## Q0PNF2 (Stabilin-1) in Homo sapiens

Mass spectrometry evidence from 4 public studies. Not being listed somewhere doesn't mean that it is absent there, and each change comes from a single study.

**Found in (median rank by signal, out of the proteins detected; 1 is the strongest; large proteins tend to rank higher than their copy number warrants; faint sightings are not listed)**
* macrophages; #370 of 3900 (1 study)
* breast; #1300 of 7300 (1 study)
* craniopharyngioma; #2000 of 5300 (1 study)

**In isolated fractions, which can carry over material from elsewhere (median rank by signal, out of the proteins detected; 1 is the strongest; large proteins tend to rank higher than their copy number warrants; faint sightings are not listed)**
* monocyte-derived macrophages, cell surface; #120 of 890 (1 study)

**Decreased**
* triple-negative breast tumor vs matched adjacent non-tumor tissue, in surgically resected breast tissue from patients with triple-negative breast cancer: 2.5x (n=9)
* interferon gamma (M1 polarisation) vs M-CSF-only control, in surface proteins of human monocyte-derived macrophages differentiated in culture from CD14+ blood monocytes: 3.1x (n=2)
* interleukin-4 (M2a polarisation) vs M-CSF-only control, in surface proteins of human monocyte-derived macrophages differentiated in culture from CD14+ blood monocytes: 2.3x (n=2)